Title: Chlamydomonas reinhardtii CHLRE_06g255100v5 (Uncharacterized protein)

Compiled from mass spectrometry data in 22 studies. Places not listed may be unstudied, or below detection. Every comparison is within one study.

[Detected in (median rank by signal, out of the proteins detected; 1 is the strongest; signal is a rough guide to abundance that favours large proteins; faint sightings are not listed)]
* cultured cells	no. 700 of 2600 (19 studies, middle half 490 to 940)

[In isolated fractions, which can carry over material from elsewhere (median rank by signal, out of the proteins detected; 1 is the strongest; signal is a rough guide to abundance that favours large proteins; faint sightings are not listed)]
* cultured cells, thylakoid membranes	no. 130 of 1300 (1 study)

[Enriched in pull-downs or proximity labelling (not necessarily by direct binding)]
* HA-tagged uS3 pull-down (chloramphenicol) vs wild-type untagged control pull-down [anti-HA pull-downs from Chlamydomonas reinhardtii cells]: 110-fold (n=3)
* uL5c-HA pull-down vs untagged control, both at 25 °C [anti-HA pull-downs of plastid ribosomes (uL5c-HA) from Chlamydomonas reinhardtii CC-1690 cells vs anti-HA pull-downs from Chlamydomonas reinhardtii CC-1690 cells without HA-tagged protein]: 45-fold (n=3)
* uL5c-HA pull-down vs untagged control, both after 15 min at 40 °C [anti-HA pull-downs of plastid ribosomes (uL5c-HA) from Chlamydomonas reinhardtii CC-1690 cells vs anti-HA pull-downs from Chlamydomonas reinhardtii CC-1690 cells without HA-tagged protein]: 6.5-fold (n=3)
* uL5c-HA pull-down vs untagged control, both after 180 min at 40 °C [anti-HA pull-downs of plastid ribosomes (uL5c-HA) from Chlamydomonas reinhardtii CC-1690 cells vs anti-HA pull-downs from Chlamydomonas reinhardtii CC-1690 cells without HA-tagged protein]: 24-fold (n=3)